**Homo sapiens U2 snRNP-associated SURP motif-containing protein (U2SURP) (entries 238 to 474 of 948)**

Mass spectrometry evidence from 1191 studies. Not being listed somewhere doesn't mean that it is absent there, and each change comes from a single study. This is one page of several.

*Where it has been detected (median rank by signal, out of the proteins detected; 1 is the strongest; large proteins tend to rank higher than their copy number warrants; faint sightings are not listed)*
- EA.hy926 cells [rank 1200 of 7900 (2 studies, 980 to 1400)]
- C1R cells [rank 650 of 2200 (1 study)]
- SW48 cells [rank 790 of 3400 (1 study)]
- HUVEC-CS cells [rank 1100 of 5900 (1 study)]
- iPSC-derived astrocytes (Homo sapiens with JC polyomavirus) [rank 1200 of 7600 (1 study)]
- GP2d cells [rank 1100 of 6200 (1 study)]
- Calu-3 cells (Homo sapiens with Severe acute respiratory syndrome coronavirus 2) [rank 1200 of 7400 (4 studies, 770 to 1500)]
- giant cell tumor of bone cells [rank 1200 of 7000 (1 study)]
- MIA PaCa-2 cells [rank 1000 of 5600 (10 studies, middle half 610 to 1100)]
- HepG2 cells [rank 1100 of 5800 (21 studies, middle half 750 to 1300)]
- A549 cells (Homo sapiens with Influenza A virus) [rank 1200 of 7100 (4 studies, 610 to 2000)]
- SCC61 cells [rank 800 of 3300 (1 study)]
- KARPAS-45 cells [rank 800 of 3400 (1 study)]
- BT-549 cells [rank 1100 of 5900 (4 studies, 590 to 1600)]
- A549 cells (Homo sapiens with Influenza B virus) [rank 1000 of 5300 (1 study)]
- chronic lymphocytic leukemia cells [rank 860 of 3800 (3 studies, 560 to 1100)]
- K562 cells [rank 1100 of 5900 (23 studies, middle half 780 to 1200)]
- SW1990 cells [rank 1200 of 7000 (1 study)]
- glioblastoma cells [rank 1100 of 6400 (5 studies, 650 to 2600)]
- peripheral blood mononuclear cells [rank 1100 of 6100 (4 studies, 590 to 2200)]
- 143B cells [rank 960 of 4500 (1 study)]
- CD4+ T cells [rank 1200 of 7700 (3 studies, 490 to 1500)]
- regulatory T cells [rank 790 of 3100 (1 study)]
- EGI-1 cells [rank 1100 of 5800 (1 study)]
- Flp-In 293 cells [rank 1200 of 7700 (1 study)]
- AC16 cells (Homo sapiens with Severe acute respiratory syndrome coronavirus 2) [rank 950 of 4400 (1 study)]
- RPMI-8226 cells [rank 1100 of 6200 (2 studies, 860 to 1400)]
- bone marrow [rank 890 of 3800 (2 studies, 560 to 1200)]
- fibroblasts [rank 1100 of 5700 (6 studies, 960 to 1400)]
- HaCaT cells [rank 910 of 3900 (7 studies, 720 to 1500)]
- BE(2)-C cells [rank 1100 of 5400 (2 studies, 950 to 1200)]
- LP-1 cells [rank 1300 of 8100 (1 study)]
- DAOY cells [rank 1100 of 5900 (2 studies)]
- OE33 cells [rank 980 of 4600 (2 studies, 650 to 1300)]
- OECM-1 cells [rank 1200 of 6700 (1 study)]
- HFFF2 cells (Homo sapiens with Human betaherpesvirus 5) [rank 1200 of 6800 (1 study)]
- glioblastoma stem cells [rank 790 of 2900 (2 studies, 500 to 1100)]
- 451Lu cells [rank 920 of 4000 (1 study)]
- ventricular zone [rank 740 of 2600 (1 study)]
- urothelial cells (Homo sapiens with BK polyomavirus) [rank 1300 of 7500 (1 study)]
- conventional CD4+ T cells [rank 800 of 3000 (1 study)]
- HK-2 cells (Homo sapiens with Severe acute respiratory syndrome coronavirus 2) [rank 970 of 4300 (1 study)]
- hCMEC/D3 cells [rank 1100 of 5500 (2 studies, 640 to 1500)]
- A375 cells [rank 1100 of 6000 (13 studies, middle half 760 to 1300)]
- liver sinusoidal endothelial cells [rank 1200 of 6800 (1 study)]
- prostate cancer cells [rank 1200 of 7100 (3 studies, 1000 to 1500)]
- HEK293 Flp-In cells [rank 1400 of 8400 (1 study)]
- HFFF-TERT fibroblasts [rank 1200 of 6900 (2 studies, 980 to 1500)]
- stem cell-derived islets [rank 1000 of 4700 (1 study)]
- urothelial cells [rank 1300 of 7500 (1 study)]
- H1792 cells [rank 800 of 2900 (1 study)]
- tumor [rank 1200 of 6200 (1 study)]
- astrocytes [rank 1000 of 4800 (2 studies, 650 to 1400)]
- HFFF-TERT fibroblasts (Homo sapiens with Human betaherpesvirus 5) [rank 1200 of 7000 (2 studies, 870 to 1600)]
- HFFF-TERT fibroblasts (Homo sapiens with Vaccinia virus) [rank 1200 of 6900 (2 studies, 1000 to 1400)]
- LNCaP cells [rank 1100 of 5000 (8 studies, middle half 910 to 1200)]
- AML cells [rank 1100 of 5800 (4 studies, 550 to 1500)]
- SW620 cells [rank 1100 of 5000 (6 studies, 690 to 1600)]
- SK-MEL-2 cells [rank 1200 of 6600 (1 study)]
- Huh7 cells (Homo sapiens with MERS coronavirus) [rank 1300 of 6900 (1 study)]
- HMC3 cells [rank 1400 of 8100 (2 studies, 1300 to 1400)]
- OPM-2 cells [rank 1400 of 8100 (1 study)]
- BLM cells [rank 1300 of 7700 (1 study)]
- SUP-T1 cells [rank 790 of 2700 (2 studies, 580 to 1000)]
- Ramos cells [rank 1000 of 4500 (5 studies, 400 to 1500)]
- astrocytes (Homo sapiens with Human immunodeficiency virus 1 with Severe acute respiratory syndrome coronavirus 2) [rank 1100 of 5600 (1 study)]
- neuroblastoma cells [rank 800 of 2700 (2 studies, 690 to 900)]
- breast cell lines [rank 740 of 2300 (1 study)]
- endometrial organoids [rank 500 of 1100 (1 study)]
- CD8+ CAR-T cells [rank 1200 of 6400 (1 study)]
- CD34+ bone marrow cells [rank 980 of 4100 (1 study)]
- LUHMES cells [rank 1100 of 4700 (2 studies, 1000 to 1100)]
- MRC-5 cells (Homo sapiens with Simian adenovirus Y25 with Severe acute respiratory syndrome coronavirus 2) [rank 1200 of 5900 (1 study)]
- pelvis [rank 1100 of 5400 (1 study)]
- ECRF24 cells [rank 890 of 3300 (1 study)]
- ACHN cells [rank 900 of 3400 (1 study)]
- SKOV3-IP1 cells [rank 1200 of 6300 (1 study)]
- renal proximal tubular epithelial cells [rank 1300 of 7500 (1 study)]
- Caki-2 cells [rank 890 of 3300 (1 study)]
- SK-N-SH cells (Homo sapiens with Severe acute respiratory syndrome coronavirus 2) [rank 1100 of 4600 (1 study)]
- HCCLM3 cells [rank 1200 of 5800 (1 study)]
- LS1034 cells [rank 1400 of 7900 (1 study)]
- LPS141 cells [rank 1300 of 6600 (1 study)]
- HL-60 cells [rank 1100 of 5400 (5 studies, 810 to 1600)]
- skull bone marrow [rank 1000 of 4300 (1 study)]
- colorectal adenoma [rank 1100 of 5200 (2 studies, 1000 to 1300)]
- A549 cells [rank 1200 of 6200 (30 studies, middle half 780 to 1600)]
- renal proximal tubular epithelial cells (Homo sapiens with BK polyomavirus) [rank 1400 of 7500 (1 study)]
- DU145 cells [rank 1200 of 6200 (2 studies, 1200 to 1300)]
- MCF10A cells [rank 1200 of 6000 (8 studies, middle half 1000 to 1500)]
- A431 cells [rank 1200 of 6200 (4 studies, 820 to 2500)]
- cerebral organoids [rank 1100 of 5100 (8 studies, middle half 1100 to 1300)]
- PeTa cells [rank 970 of 3700 (1 study)]
- H9 embryonic stem cells [rank 1100 of 4600 (1 study)]
- HFFF-TERT fibroblasts (Homo sapiens with human cytomegalovirus) [rank 1200 of 5800 (1 study)]
- iPSC-derived myoblasts [rank 1200 of 5700 (1 study)]
- colon organoids [rank 930 of 3300 (3 studies, 370 to 1300)]
- fibroblasts (Homo sapiens with Murine respirovirus) [rank 1400 of 7300 (1 study)]
- iPSC-derived cortical neurons [rank 1200 of 5500 (2 studies, 990 to 1400)]
- bone marrow mesenchymal stem cells [rank 1200 of 5500 (2 studies, 1000 to 1400)]
- cortical plate [rank 820 of 2600 (1 study)]
- telencephalic organoids [rank 1200 of 5900 (1 study)]
- NCI-H1975 cells [rank 1200 of 5500 (2 studies, 1100 to 1300)]
- BeWo b30 cells [rank 1000 of 4000 (1 study)]
- C-33 A cells [rank 600 of 1400 (1 study)]
- Patu-T cells [rank 860 of 2800 (1 study)]
- BxPC-3 cells [rank 950 of 3300 (3 studies, 940 to 1500)]
- MCF-7 cells [rank 1100 of 4700 (29 studies, middle half 1000 to 1400)]
- HSC-6 cells [rank 940 of 3200 (1 study)]
- mobilized peripheral blood CD34+ cells [rank 1500 of 8300 (1 study)]
- embryo [rank 570 of 1200 (1 study)]
- ChiPS4 cells [rank 1000 of 3900 (1 study)]
- colon cancer cells [rank 1300 of 6100 (1 study)]
- A375R cells [rank 1300 of 5600 (1 study)]
- iPSC-derived retinal pigment epithelium [rank 1500 of 7600 (1 study)]
- DKFZ-BT40 cells [rank 1300 of 5600 (1 study)]
- THP-1 cells [rank 1100 of 4400 (20 studies, middle half 920 to 1500)]
- colorectal cancer organoids [rank 1300 of 6300 (2 studies, 1100 to 1600)]
- HepAD38 cells [rank 1100 of 4400 (1 study)]
- LN-229 cells [rank 920 of 2900 (1 study)]
- low-grade serous ovarian cancer cells [rank 1000 of 3400 (1 study)]
- SCC-25 cells [rank 980 of 3300 (1 study)]
- Ewing sarcoma cells [rank 1500 of 7300 (1 study)]
- MDA-MB-231 cells [rank 1200 of 4800 (32 studies, middle half 960 to 1400)]
- Huh7 cells (Homo sapiens with SARS coronavirus) [rank 1400 of 6500 (1 study)]
- pancreatic cancer cells [rank 1400 of 6300 (3 studies, 490 to 1700)]
- endothelial cells [rank 1100 of 4300 (1 study)]
- astrocytes (Homo sapiens with Severe acute respiratory syndrome coronavirus 2) [rank 1300 of 5600 (1 study)]
- neural stem cell spheroids [rank 900 of 2600 (1 study)]
- mesenchymal stem cells [rank 1400 of 6300 (3 studies, 1200 to 2300)]
- MD55A3 cells [rank 1500 of 7700 (1 study)]
- JHOC-5 cells [rank 1500 of 6900 (2 studies, 790 to 2100)]
- enteroids [rank 1400 of 6300 (1 study)]
- HPAF-II cells [rank 920 of 2700 (3 studies, 800 to 1400)]
- KM12SM cells [rank 1400 of 6700 (1 study)]
- induced hepatocytes [rank 1400 of 5900 (1 study)]
- lentoid bodies [rank 1700 of 8700 (1 study)]
- H4 cells [rank 1300 of 5100 (1 study)]
- ERα-CALUX cells [rank 1200 of 4700 (1 study)]
- Huh7 cells (Homo sapiens with Dengue virus) [rank 760 of 1800 (1 study)]
- HFFF2 cells [rank 1500 of 6700 (1 study)]
- leukemic stem/progenitor cells [rank 1600 of 7800 (1 study)]
- imBMEP-A cells [rank 1100 of 3500 (1 study)]
- AC16 cells [rank 1500 of 6500 (2 studies, 1200 to 1700)]
- HEK293T cells (Homo sapiens with Severe acute respiratory syndrome coronavirus 2) [rank 1300 of 5200 (1 study)]
- Panc-1 cells [rank 1400 of 6200 (6 studies, 300 to 2200)]
- CD3+ T cells [rank 1000 of 3100 (1 study)]
- skull [rank 1200 of 4200 (2 studies, 780 to 1600)]
- BT-20 cells [rank 1400 of 6000 (2 studies, 540 to 2300)]
- THP-1 macrophages (Homo sapiens with Vaccinia virus) [rank 1600 of 7200 (1 study)]
- SK-N-BE(2)-C cells [rank 1300 of 4700 (1 study)]
- hematopoietic stem cells [rank 1100 of 3500 (1 study)]
- patient-derived tumoroids [rank 1500 of 6600 (1 study)]
- KM12C cells [rank 1500 of 6800 (1 study)]
- brain microvascular endothelial cells [rank 1300 of 4900 (5 studies, 810 to 1700)]
- GAMG cells [rank 1600 of 7000 (2 studies, 1300 to 1800)]
- LNCaP-abl cells [rank 810 of 1900 (1 study)]
- RPTEC/TERT1 cells [rank 1100 of 3300 (2 studies, 1000 to 1200)]
- BPH1 cells [rank 740 of 1600 (1 study)]
- pancreatic islets [rank 1300 of 4700 (3 studies, 1200 to 2900)]
- THP-1 cells (Homo sapiens with Semliki Forest virus) [rank 1300 of 4900 (1 study)]
- T47D cells [rank 1200 of 4200 (8 studies, middle half 570 to 1500)]
- LM3 cells [rank 1400 of 5300 (1 study)]
- monocytes [rank 1200 of 3900 (1 study)]
- U2OS cells [rank 1300 of 4800 (20 studies, middle half 840 to 1500)]
- A1847 cells [rank 1300 of 4400 (1 study)]
- umbilical vein endothelial cells [rank 1400 of 5400 (5 studies, 1100 to 2100)]
- Caco-2 cells [rank 1300 of 4900 (6 studies, 780 to 3300)]
- induced neurons [rank 1500 of 5900 (5 studies, 1100 to 1700)]
- pleura [rank 1400 of 5500 (1 study)]
- diffuse intrinsic pontine glioma cells [rank 970 of 2600 (1 study)]
- MRC-5 cells [rank 1300 of 4700 (2 studies, 1200 to 1400)]
- MM.1S cells [rank 1400 of 5600 (8 studies, middle half 910 to 1700)]
- activated CD4+ T cells [rank 1100 of 3400 (1 study)]
- iPSC-derived astrocytes [rank 1600 of 6800 (4 studies, 710 to 4200)]
- iPSC-derived podocytes [rank 1100 of 3400 (1 study)]
- T cells [rank 1200 of 4000 (5 studies, 560 to 1800)]
- RCC4 cells [rank 1500 of 6300 (1 study)]
- osteoblasts [rank 1600 of 7100 (1 study)]
- thymus [rank 1100 of 3100 (1 study)]
- valve interstitial cells [rank 1700 of 7600 (1 study)]
- epidermis [rank 950 of 2400 (2 studies, 670 to 1200)]
- OKF6/TERT1 cells [rank 1200 of 4100 (1 study)]
- A549-ACE2 cells (Homo sapiens with Severe acute respiratory syndrome-related coronavirus) [rank 1500 of 5700 (1 study)]
- HBEC3-KT cells [rank 1300 of 4600 (1 study)]
- retinal pigment epithelium [rank 1700 of 7100 (1 study)]
- HEK293T cells (Homo sapiens with Human immunodeficiency virus 2) [rank 580 of 890 (1 study)]
- stem cell-derived cardiomyocyte aggregates [rank 1200 of 4000 (1 study)]
- fibroblasts (Homo sapiens with human cytomegalovirus) [rank 1600 of 6600 (1 study)]
- low-grade serous ovarian carcinoma cell lines [rank 1500 of 5500 (1 study)]
- keratinocytes [rank 1300 of 4100 (6 studies, 920 to 2400)]
- OVCAR-8 cells [rank 1500 of 6000 (3 studies, 760 to 2500)]
- pluripotent stem cell-derived neurons [rank 1300 of 4100 (1 study)]
- induced regulatory T cells [rank 1200 of 3500 (1 study)]
- WPMY-1 cells [rank 1100 of 3100 (1 study)]
- SeAx cells [rank 1200 of 3500 (1 study)]
- organotypic epidermis [rank 1600 of 6700 (1 study)]
- NCI-H292 cells [rank 1500 of 6000 (1 study)]
- ARPE-19 cells [rank 1600 of 6600 (2 studies, 990 to 2200)]
- DKFZ-BT66 cells [rank 1500 of 5700 (1 study)]
- iPSC-derived macrophages [rank 1700 of 7200 (2 studies, 1500 to 1900)]
- brain organoids (Homo sapiens with Oropouche virus) [rank 1400 of 5200 (1 study)]
- RMG-1 cells [rank 1000 of 2500 (1 study)]
- N/TERT keratinocytes [rank 1400 of 4700 (1 study)]
- PC-3 cells [rank 1500 of 5800 (10 studies, middle half 1400 to 1800)]
- BT40 cells [rank 1400 of 4600 (1 study)]
- AMO-1 cells [rank 1300 of 3900 (2 studies, 1000 to 1500)]
- iPSC-derived endothelial cells [rank 1700 of 6700 (1 study)]
- NCI-H23 cells [rank 1500 of 5400 (2 studies, 770 to 2200)]
- WM239A cells [rank 1700 of 7200 (1 study)]
- 2102Ep cells [rank 1200 of 3200 (1 study)]
- BJ-5ta cells [rank 1600 of 6400 (1 study)]
- U251 cells [rank 1500 of 5400 (3 studies, 1400 to 1700)]
- pancreatic tumor [rank 1900 of 8200 (2 studies, 1800 to 2000)]
- dermal microvascular endothelial cells [rank 1700 of 6700 (2 studies, 1200 to 2200)]
- limbal epithelial stem cells [rank 1300 of 4100 (1 study)]
- vertebra [rank 1600 of 5700 (1 study)]
- CuFi-5 cells [rank 1300 of 3700 (1 study)]
- colorectal tumor [rank 1600 of 6100 (3 studies, 780 to 1800)]
- RPE1 cells [rank 1400 of 4600 (3 studies, 1400 to 2000)]
- AGS cells [rank 1500 of 5300 (3 studies, 960 to 2000)]
- HFF-1 cells (Homo sapiens with Human betaherpesvirus 5) [rank 1500 of 5100 (1 study)]
- NCI-H838 cells [rank 1200 of 3100 (1 study)]
- HMEC-1 cells [rank 1200 of 3300 (1 study)]
- kidney organoids [rank 1300 of 3800 (2 studies, 1100 to 1500)]
- soleus muscle [rank 1600 of 5800 (1 study)]
- A549 cells (Homo sapiens with Severe acute respiratory syndrome coronavirus 2) [rank 1400 of 4100 (4 studies, 770 to 1500)]
- CD8+ T cells [rank 1100 of 2800 (2 studies, 690 to 1600)]
- placenta barrier model [rank 1800 of 7000 (1 study)]
- pancreatic neuroendocrine neoplasm [rank 1800 of 7000 (1 study)]
- bladder cancer cell lines [rank 1500 of 4900 (1 study)]
- NCI-H1650 cells [rank 1200 of 3300 (1 study)]
- H1299 cells [rank 1800 of 7300 (3 studies, 1500 to 2900)]
- hTERT RPE-1 cells [rank 1800 of 7100 (3 studies, 1500 to 1900)]
- breast tumor [rank 1500 of 4600 (5 studies, 820 to 1700)]
- pancreas [rank 1600 of 5400 (4 studies, 810 to 2300)]
- prostate cancer organoids [rank 1800 of 7100 (1 study)]